**ARMT1 (Damage-control phosphatase ARMT1), Bos taurus**

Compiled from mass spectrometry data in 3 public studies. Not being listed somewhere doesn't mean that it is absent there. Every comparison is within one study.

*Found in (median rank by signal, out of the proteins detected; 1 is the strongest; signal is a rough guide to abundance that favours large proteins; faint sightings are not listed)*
- anterior pituitary — rank 1500 of 3800 (1 study)
- submandibular gland — rank 1800 of 3100 (1 study)
- kidney — rank 2600 of 5200 (1 study)